Title: High-fat versus low-fat diet: negative-mode plasma metabolites in Dp16 Down syndrome model mice

Dp16 mice carry a duplication of the region of mouse chromosome 16 that corresponds to much of human chromosome 21 and are used to model Down syndrome. Here they were fed a high-fat (60% fat) or low-fat (6% fat) diet for eight weeks from weaning age, and plasma metabolites were measured by reversed-phase LC-MS in negative ion mode.

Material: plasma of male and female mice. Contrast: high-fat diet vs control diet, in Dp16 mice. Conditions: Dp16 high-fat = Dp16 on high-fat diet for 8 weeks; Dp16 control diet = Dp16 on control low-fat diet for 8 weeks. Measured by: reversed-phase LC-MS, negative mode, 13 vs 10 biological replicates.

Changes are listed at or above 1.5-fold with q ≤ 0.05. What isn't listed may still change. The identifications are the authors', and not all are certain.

Of 94 compounds tested, 3 were higher and 4 lower in “Dp16 high-fat” than in “Dp16 control diet”.

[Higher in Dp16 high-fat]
- CAR 20:4; 3.8×, 13/13 agree, q=6e-10
- Phosphoenolpyruvic acid; 3×, 13/13 agree, q=0.002
- 2-Phosphoglyceric acid or 3-Phosphoglyceric acid; 2.5×, 12/13 agree, q=0.007

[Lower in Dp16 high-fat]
- FA 16:1; 2.3×, 13/13 agree, q=3e-07
- 4-Acetamidobutanoic acid; 2×, 13/13 agree, q=0.002
- Myristic acid; 1.7×, 13/13 agree, q=4e-05
- 2-Oxoadipic acid; 1.7×, 13/13 agree, q=0.0001

The pattern closely resembles the dietary response of wild-type mice: arachidonoyl-carnitine rises almost fourfold while palmitoleic and myristic acids, products of de novo lipogenesis, decline. Rhamnose, a sugar that mammals take in from plant material and gut microbes rather than make themselves, is also lower, which may reflect the different composition of the two diets.